ttgA (Probable efflux pump periplasmic linker TtgA) in Pseudomonas putida

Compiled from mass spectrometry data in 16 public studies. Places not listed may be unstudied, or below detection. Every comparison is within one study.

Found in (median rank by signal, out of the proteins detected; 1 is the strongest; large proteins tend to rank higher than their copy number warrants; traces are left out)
cultured cells [no. 610 of 2000 (15 studies, middle half 520 to 700)]

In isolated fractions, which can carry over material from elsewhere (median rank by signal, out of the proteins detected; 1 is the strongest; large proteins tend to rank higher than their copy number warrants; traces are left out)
cultured cells, membranes [no. 200 of 2400 (1 study)]

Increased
p-coumarate added to D-alanine and L-malate vs D-alanine and L-malate alone [engineered Pseudomonas putida KT2440 strain grown in M9 minimal medium]: 6.5-fold (n=3)
isoprenol vs no isoprenol [Pseudomonas putida KT2440 strain HGL0496 cultured in M9 glucose medium]: 3.9-fold (n=3)
isoprenol vs no isoprenol [Pseudomonas putida KT2440 strain HGL0500 cultured in M9 glucose medium]: 5.1-fold (n=3)
isoprenol vs no isoprenol [Pseudomonas putida KT2440 strain HGL0638 cultured in M9 glucose medium]: 4.9-fold (n=3)
isoprenol vs no isoprenol [Pseudomonas putida KT2440 strain HGL0640 cultured in M9 glucose medium]: 4.2-fold (n=3)
2 g/L isoprenol vs glucose [Pseudomonas putida KT2440 wild-type cells carrying plasmid pTE518]: 2.1-fold (n=2)
1 g/L isoprenol vs no isoprenol [Pseudomonas putida KT2440 carrying an empty vector]: 2.2-fold (n=4)
CRISPRi of PP_0813, PP_0814, PP_1769 vs control strain [Pseudomonas putida KT2440 isoprenol-producing CRISPRi strains]: 2.2-fold (n=3)

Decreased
CRISPRi PP_0368+PP_0751+PP_0813 vs control strain [Pseudomonas putida KT2440 CRISPRi strains engineered for isoprenol production]: 1.7-fold (n=3)
CRISPRi PP_0368+PP_0751+PP_4189 vs control strain [Pseudomonas putida KT2440 CRISPRi strains engineered for isoprenol production]: 1.6-fold (n=3)
CRISPRi PP_0368+PP_0812+PP_0814 vs control strain [Pseudomonas putida KT2440 CRISPRi strains engineered for isoprenol production]: 1.5-fold (n=3)
CRISPRi PP_0368+PP_0812+PP_4189 vs control strain [Pseudomonas putida KT2440 CRISPRi strains engineered for isoprenol production]: 1.5-fold (n=3); this study has 2 more such comparisons
acetate vs glucose as sole carbon source [rhamnolipid-producing Pseudomonas putida JAG1 (KT2440 derivative) cells grown in M9 mineral medium]: 1.6-fold (n=5)

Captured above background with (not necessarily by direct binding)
PQQ2 probe vs native PQQ [Pseudomonas putida KT2440 cells labeled in situ and enriched on streptavidin]: 3-fold (n=4)
PQQ4 probe vs native PQQ [Pseudomonas putida KT2440 cells labeled in situ and enriched on streptavidin]: 2.7-fold (n=4)